**PRXL2B, Prostamide/prostaglandin F synthase in Bos taurus**

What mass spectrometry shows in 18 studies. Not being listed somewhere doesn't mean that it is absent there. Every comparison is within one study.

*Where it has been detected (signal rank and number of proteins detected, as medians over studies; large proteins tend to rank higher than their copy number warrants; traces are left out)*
myoblasts: rank 950 of 4800 (1 study)
milk somatic cells: rank 540 of 1500 (1 study)
submandibular gland: rank 840 of 3100 (1 study)
anterior pituitary: rank 1200 of 3800 (1 study)
sperm: rank 830 of 1700 (3 studies, 630 to 870)
rumen epithelium: rank 1400 of 3000 (1 study)
kidney: rank 2200 of 5200 (1 study)
cumulus cells: rank 1500 of 2100 (1 study)
testis: rank 2800 of 4400 (1 study)
arcuate nucleus: rank 2800 of 4300 (1 study)

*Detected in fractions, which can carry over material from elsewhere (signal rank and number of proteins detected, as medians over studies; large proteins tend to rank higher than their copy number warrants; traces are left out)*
seminal plasma, extracellular vesicles: rank 180 of 1800 (1 study)
heart, mitochondria: rank 390 of 3500 (1 study)
lens cortex, insoluble fraction: rank 300 of 1200 (1 study)
vitreous humor, extracellular vesicles: rank 270 of 970 (1 study)
uterine fluid, extracellular vesicles: rank 610 of 2100 (1 study)

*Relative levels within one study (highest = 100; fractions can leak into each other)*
ovarian cortex decellularized extracellular matrix 100, ovarian medulla decellularized extracellular matrix 78, oviduct decellularized extracellular matrix 71, endometrium decellularized extracellular matrix 47

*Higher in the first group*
pregnancy month >7 vs month 1-2, in corpus luteum of German Fleckvieh dairy cows: 1.8x (n=8)
conventional differentiation medium vs undifferentiated myoblasts in myoblast medium, in primary bovine myoblast lines derived from skeletal muscle and expanded in culture: 2.5x (n=2)

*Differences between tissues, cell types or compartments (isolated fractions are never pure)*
outer cortex region 2 vs inner cortex, in insoluble fraction of lens cortex fiber cells from bovine lenses: 1.8x higher (n=4)